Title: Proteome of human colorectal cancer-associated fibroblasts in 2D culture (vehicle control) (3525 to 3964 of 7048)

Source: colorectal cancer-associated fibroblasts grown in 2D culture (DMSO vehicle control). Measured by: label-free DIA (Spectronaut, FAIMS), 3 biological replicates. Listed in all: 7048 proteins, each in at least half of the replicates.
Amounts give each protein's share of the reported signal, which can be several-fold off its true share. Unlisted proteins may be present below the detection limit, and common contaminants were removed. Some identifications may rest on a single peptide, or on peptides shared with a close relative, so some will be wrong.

3525. PIGU  22 ppm
3526. STEAP3  22 ppm
3527. MOB4  22 ppm
3528. SMG1  22 ppm
3529. CHD1L  22 ppm
3530. BCAP29  22 ppm
3531. MRPL57  22 ppm
3532. DIMT1  22 ppm
3533. NHERF1  22 ppm
3534. ADRM1  22 ppm
3535. HYCC1  22 ppm
3536. ARMH3  22 ppm
3537. ABT1  22 ppm
3538. TNPO3  22 ppm
3539. DHX38  22 ppm
3540. PRRC2A  22 ppm
3541. FAM120C  22 ppm
3542. TRMT5  22 ppm
3543. DOK1  22 ppm
3544. INTS3  22 ppm
3545. MPPE1  22 ppm
3546. ELP3  22 ppm
3547. PACSIN3  22 ppm
3548. FAT1  22 ppm
3549. PEF1  22 ppm
3550. TBC1D10A  22 ppm
3551. TEP1  22 ppm
3552. RIN2  22 ppm
3553. SLC1A4  22 ppm
3554. OXR1  22 ppm
3555. KIAA1143  22 ppm
3556. PIGK  22 ppm
3557. WASF2  22 ppm
3558. TOP3B  22 ppm
3559. VPS37A  22 ppm
3560. PLGRKT  22 ppm
3561. KSR1  22 ppm
3562. FABP5  22 ppm
3563. CACNB3  22 ppm
3564. AUP1  22 ppm
3565. AK4  22 ppm
3566. RBM15B  22 ppm
3567. ANO6  22 ppm
3568. SAV1  22 ppm
3569. YAP1  22 ppm
3570. UBR1  22 ppm
3571. TBL1XR1  22 ppm
3572. UFSP2  22 ppm
3573. RABAC1  22 ppm
3574. BCS1L  22 ppm
3575. COX7C  22 ppm
3576. AMDHD2  22 ppm
3577. NOL11  22 ppm
3578. POLD2  22 ppm
3579. CLMP  22 ppm
3580. MOXD1  22 ppm
3581. UBE2V2  22 ppm
3582. VPS52  22 ppm
3583. CDC73  22 ppm
3584. NAA16  22 ppm
3585. DDX60  22 ppm
3586. MRPL40  22 ppm
3587. MGAT2  22 ppm
3588. PKD2  22 ppm
3589. BICD2  22 ppm
3590. ARB2A  22 ppm
3591. LIN7A  22 ppm
3592. SNRNP27  22 ppm
3593. WARS2  22 ppm
3594. SPART  22 ppm
3595. EDC3  21 ppm
3596. BIN3  21 ppm
3597. WDR5  21 ppm
3598. SIDT2  21 ppm
3599. SIPA1  21 ppm
3600. H2AC21  21 ppm
3601. HARS2  21 ppm
3602. RBM10  21 ppm
3603. PRKCI  21 ppm
3604. PRPF38A  21 ppm
3605. BLOC1S3  21 ppm
3606. PNISR  21 ppm
3607. TMLHE  21 ppm
3608. UBR7  21 ppm
3609. ARMC10  21 ppm
3610. SRGAP1  21 ppm
3611. CDC34  21 ppm
3612. CERT1  21 ppm
3613. DNAJB6  21 ppm
3614. SLC9A1  21 ppm
3615. PDHX  21 ppm
3616. PPP6R1  21 ppm
3617. GPN1  21 ppm
3618. TMOD1  21 ppm
3619. DLGAP4  21 ppm
3620. TMEM165  21 ppm
3621. DIP2C  21 ppm
3622. TSPAN15  21 ppm
3623. SCAMP1  21 ppm
3624. MAPK9  21 ppm
3625. XAB2  21 ppm
3626. POLD1  21 ppm
3627. UBE4B  21 ppm
3628. RECK  21 ppm
3629. UBR2  21 ppm
3630. EXOSC10  21 ppm
3631. APOBEC3B  21 ppm
3632. TACC1  21 ppm
3633. RPP38  21 ppm
3634. DIABLO  21 ppm
3635. CUL7  21 ppm
3636. CCDC88A  21 ppm
3637. WDR55  21 ppm
3638. DBT  21 ppm
3639. TAF9B  21 ppm
3640. ODR4  21 ppm
3641. IVNS1ABP  21 ppm
3642. DDX49  21 ppm
3643. COMMD1  21 ppm
3644. ANKHD1  21 ppm
3645. SLC4A1AP  21 ppm
3646. BTN3A1  21 ppm
3647. BCKDK  21 ppm
3648. CLIC2  21 ppm
3649. METTL26  21 ppm
3650. TP53BP2  21 ppm
3651. LSM14B  21 ppm
3652. SLC6A6  21 ppm
3653. SLC25A15  21 ppm
3654. EBP  21 ppm
3655. SH3KBP1  21 ppm
3656. PCBD2  21 ppm
3657. RPS6KA5  21 ppm
3658. PHC2  21 ppm
3659. INTS9  21 ppm
3660. NELFA  21 ppm
3661. FBXO7  21 ppm
3662. SUPT4H1  21 ppm
3663. CNOT2  21 ppm
3664. PDLIM2  21 ppm
3665. GABPA  21 ppm
3666. UBR5  21 ppm
3667. RNF126  21 ppm
3668. STX17  21 ppm
3669. ETFRF1  21 ppm
3670. MECR  21 ppm
3671. HMBS  21 ppm
3672. MACROD1  21 ppm
3673. CFH  21 ppm
3674. IMPACT  21 ppm
3675. AMFR  21 ppm
3676. FCHO2  21 ppm
3677. GSPT2  21 ppm
3678. MRPL55  21 ppm
3679. GEMIN5  21 ppm
3680. EXOSC4  21 ppm
3681. VIRMA  21 ppm
3682. DDRGK1  21 ppm
3683. AATF  21 ppm
3684. RNF214  21 ppm
3685. MRPS25  21 ppm
3686. BET1L  21 ppm
3687. PTPN14  21 ppm
3688. TSSC4  20 ppm
3689. TMEM68  20 ppm
3690. COG5  20 ppm
3691. BECN1  20 ppm
3692. ZSWIM8  20 ppm
3693. ZRANB2  20 ppm
3694. ITSN2  20 ppm
3695. ITCH  20 ppm
3696. PTGR2  20 ppm
3697. LARP4  20 ppm
3698. KLC2  20 ppm
3699. PDF  20 ppm
3700. RBSN  20 ppm
3701. GPR89A/GPR89B  20 ppm
3702. TCF12  20 ppm
3703. WDR70  20 ppm
3704. SRP19  20 ppm
3705. CDK12  20 ppm
3706. BAX  20 ppm
3707. CCNK  20 ppm
3708. GTF2F2  20 ppm
3709. RPS6KB1  20 ppm
3710. TACO1  20 ppm
3711. EOGT  20 ppm
3712. CSTF3  20 ppm
3713. KMT2A  20 ppm
3714. RANBP6  20 ppm
3715. TES  20 ppm
3716. CCDC51  20 ppm
3717. FBN2  20 ppm
3718. TRAPPC13  20 ppm
3719. PPFIA1  20 ppm
3720. SLC67A1  20 ppm
3721. GRK5  20 ppm
3722. SULT1A1  20 ppm
3723. RCOR3  20 ppm
3724. RFX5  20 ppm
3725. EXOSC6  20 ppm
3726. EEFSEC  20 ppm
3727. PTBP3  20 ppm
3728. NDUFA7  20 ppm
3729. TRIM38  20 ppm
3730. LIMD1  20 ppm
3731. ARHGEF11  20 ppm
3732. GMFG  20 ppm
3733. MAPK10  20 ppm
3734. TNXB  20 ppm
3735. PIP4K2A  20 ppm
3736. FAM114A2  20 ppm
3737. ERGIC2  20 ppm
3738. YY1  20 ppm
3739. TRIQK  20 ppm
3740. DNAJC5  20 ppm
3741. DHRS7B  20 ppm
3742. SMPD4  20 ppm
3743. MTX3  20 ppm
3744. CDC27  20 ppm
3745. ATP6V0A1  20 ppm
3746. KIF13A  20 ppm
3747. MMP14  20 ppm
3748. CYP2U1  20 ppm
3749. NOP10  20 ppm
3750. CORO2B  20 ppm
3751. RBBP6  20 ppm
3752. BCAR1  20 ppm
3753. RPAP3  20 ppm
3754. NIP7  20 ppm
3755. TTC38  20 ppm
3756. PMM1  20 ppm
3757. PRKD2  20 ppm
3758. GATAD2B  20 ppm
3759. FCGRT  20 ppm
3760. IRF2BP2  20 ppm
3761. ABCB10  20 ppm
3762. TDRD7  20 ppm
3763. CSNK1G1  20 ppm
3764. NOLC1  20 ppm
3765. TBC1D8B  20 ppm
3766. HDAC3  20 ppm
3767. TMEM209  20 ppm
3768. SPTLC2  20 ppm
3769. MED1  20 ppm
3770. CHM  20 ppm
3771. LRBA  19 ppm
3772. ANAPC7  19 ppm
3773. SYDE1  19 ppm
3774. PRKAB2  19 ppm
3775. SBF2  19 ppm
3776. PSMG3  19 ppm
3777. DNAJB4  19 ppm
3778. PDZRN3  19 ppm
3779. EHBP1L1  19 ppm
3780. NRBP2  19 ppm
3781. ASCC1  19 ppm
3782. CTPS2  19 ppm
3783. CEBPZ  19 ppm
3784. MTM1  19 ppm
3785. TCP11L1  19 ppm
3786. DCAF7  19 ppm
3787. USP16  19 ppm
3788. C2orf49  19 ppm
3789. KDM1A  19 ppm
3790. BAIAP2  19 ppm
3791. SELENOT  19 ppm
3792. NOL10  19 ppm
3793. HERC6  19 ppm
3794. FZD7  19 ppm
3795. MARCHF5  19 ppm
3796. AGO2  19 ppm
3797. L3HYPDH  19 ppm
3798. VRK2  19 ppm
3799. SECISBP2L  19 ppm
3800. SMARCAD1  19 ppm
3801. COG3  19 ppm
3802. NFYA  19 ppm
3803. RACGAP1  19 ppm
3804. MCAM  19 ppm
3805. MRPS14  19 ppm
3806. AAMP  19 ppm
3807. TMEM87A  19 ppm
3808. CLGN  19 ppm
3809. PHF14  19 ppm
3810. MTA3  19 ppm
3811. CHPF2  19 ppm
3812. MRPL35  19 ppm
3813. EIF2AK4  19 ppm
3814. SH3BP1  19 ppm
3815. GFM2  19 ppm
3816. CASKIN2  19 ppm
3817. FAM162B  19 ppm
3818. SYNGR3  19 ppm
3819. FNDC3A  19 ppm
3820. ARSK  19 ppm
3821. SNX7  19 ppm
3822. MTCL2  19 ppm
3823. PAAF1  19 ppm
3824. NAT1  19 ppm
3825. PLEKHH2  19 ppm
3826. ERI1  19 ppm
3827. PHF2  19 ppm
3828. PRUNE2  19 ppm
3829. MTFR1L  19 ppm
3830. PODN  19 ppm
3831. ABCD1  19 ppm
3832. TMEM97  19 ppm
3833. TEX264  19 ppm
3834. RBM26  19 ppm
3835. COQ8B  19 ppm
3836. CD46  19 ppm
3837. AIFM2  19 ppm
3838. RBPJ  19 ppm
3839. EMC10  19 ppm
3840. METTL1  19 ppm
3841. SPIN1  19 ppm
3842. VPS13A  19 ppm
3843. ARID1B  19 ppm
3844. UBP1  19 ppm
3845. NIPBL  19 ppm
3846. DAGLB  19 ppm
3847. EMG1  19 ppm
3848. GPHN  19 ppm
3849. GOLIM4  19 ppm
3850. TRMT2A  19 ppm
3851. PPP6R3  19 ppm
3852. MICAL3  19 ppm
3853. KIDINS220  19 ppm
3854. ARPIN  19 ppm
3855. COL15A1  19 ppm
3856. KDM4A  19 ppm
3857. RNF181  19 ppm
3858. CHST14  19 ppm
3859. PLD1  19 ppm
3860. NELFCD  19 ppm
3861. ARFGEF2  19 ppm
3862. UCK2  19 ppm
3863. ZC3H4  19 ppm
3864. TRIM5  19 ppm
3865. TMEM115  18 ppm
3866. RBM27  18 ppm
3867. MRPL22  18 ppm
3868. RELCH  18 ppm
3869. PTDSS1  18 ppm
3870. XRCC4  18 ppm
3871. ATM  18 ppm
3872. CMC1  18 ppm
3873. UBFD1  18 ppm
3874. MED6  18 ppm
3875. SMN1  18 ppm
3876. PTPRG  18 ppm
3877. AARS2  18 ppm
3878. RABGEF1  18 ppm
3879. ACOX3  18 ppm
3880. ZNF148  18 ppm
3881. CWC22  18 ppm
3882. CCDC127  18 ppm
3883. TBCE  18 ppm
3884. NOP9  18 ppm
3885. ARHGEF40  18 ppm
3886. PAK1IP1  18 ppm
3887. SNAP23  18 ppm
3888. USP4  18 ppm
3889. GPSM1  18 ppm
3890. CORO7  18 ppm
3891. UBE2Q1  18 ppm
3892. GGA3  18 ppm
3893. ADAMTS1  18 ppm
3894. LETMD1  18 ppm
3895. SMYD3  18 ppm
3896. MRPL2  18 ppm
3897. PRMT3  18 ppm
3898. RB1  18 ppm
3899. NFKBIB  18 ppm
3900. DERA  18 ppm
3901. WDR47  18 ppm
3902. PPP1R8  18 ppm
3903. CHCHD1  18 ppm
3904. STX8  18 ppm
3905. PFDN1  18 ppm
3906. CLCN7  18 ppm
3907. SLC25A25  18 ppm
3908. PTPN13  18 ppm
3909. TMEM104  18 ppm
3910. TRUB1  18 ppm
3911. CWC15  18 ppm
3912. YME1L1  18 ppm
3913. RBBP5  18 ppm
3914. TMEM63B  18 ppm
3915. TRAPPC11  18 ppm
3916. PIK3C3  18 ppm
3917. GTF3C4  18 ppm
3918. CABLES1  18 ppm
3919. UTP18  18 ppm
3920. TRAPPC10  18 ppm
3921. UQCC2  18 ppm
3922. ATP2C1  18 ppm
3923. GRIPAP1  18 ppm
3924. NHERF2  18 ppm
3925. GIT1  18 ppm
3926. FAM136A  18 ppm
3927. GEMIN4  18 ppm
3928. THOC7  18 ppm
3929. GOSR1  18 ppm
3930. THTPA  18 ppm
3931. MXRA8  18 ppm
3932. APOL3  18 ppm
3933. ERCC3  18 ppm
3934. USP40  18 ppm
3935. PRIM1  18 ppm
3936. TNC  18 ppm
3937. PCDHGC3  18 ppm
3938. PPCS  18 ppm
3939. INPP4A  18 ppm
3940. LDLR  18 ppm
3941. PHC3  18 ppm
3942. DNAAF10  18 ppm
3943. NAA35  18 ppm
3944. AKR1C2  18 ppm
3945. INSR  18 ppm
3946. EXT1  18 ppm
3947. PTEN  18 ppm
3948. NCAPG2  18 ppm
3949. PPOX  18 ppm
3950. ITPRID2  18 ppm
3951. KDM2B  18 ppm
3952. FNTB  18 ppm
3953. FRG1  18 ppm
3954. GNPAT  18 ppm
3955. DIPK1A  18 ppm
3956. PPP1R21  17 ppm
3957. VPS72  17 ppm
3958. INTS11  17 ppm
3959. ACSS1  17 ppm
3960. PHYKPL  17 ppm
3961. INTS1  17 ppm
3962. SECTM1  17 ppm
3963. PRXL2B  17 ppm
3964. DHTKD1  17 ppm